PF3D7_1346100 Protein transport protein SEC61 subunit alpha in Plasmodium falciparum

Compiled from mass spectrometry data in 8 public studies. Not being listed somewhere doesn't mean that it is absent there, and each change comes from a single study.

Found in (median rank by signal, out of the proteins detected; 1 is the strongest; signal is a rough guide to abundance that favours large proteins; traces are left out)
* gametocytes; rank 50 of 4300 (1 study)
* cultured cells; rank 120 of 3500 (3 studies, 120 to 220)
* cultured cells (Plasmodium falciparum with Homo sapiens); rank 200 of 2500 (1 study)
* asexual blood stage (Plasmodium falciparum with Homo sapiens); rank 500 of 5900 (1 study)
* stage V gametocytes; rank 410 of 2300 (1 study)

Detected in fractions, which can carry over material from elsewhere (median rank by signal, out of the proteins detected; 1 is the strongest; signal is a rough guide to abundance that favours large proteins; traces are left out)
* gametocytes, 35-45% sucrose fraction; rank 66 of 1700 (1 study)
* gametocytes, 45-60% sucrose fraction; rank 68 of 1700 (1 study)
* gametocytes, 25-35% sucrose fraction; rank 130 of 1600 (1 study)

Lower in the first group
* GID1 knockout vs wild type, in Plasmodium falciparum parasites in cultured human red blood cells, whole cell lysate: 1.8× (n=5)
* GID2 knockout vs wild type, in Plasmodium falciparum parasites in cultured human red blood cells, whole cell lysate: 1.6× (n=5)

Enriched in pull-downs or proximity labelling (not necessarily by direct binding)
* rapalog vs no rapalog in the GFP-ER control line, in streptavidin pull-downs from Plasmodium falciparum 3D7 blood-stage parasites expressing GFP-2xFKBP at the ER and FRB-miniTurbo: 2× (n=3)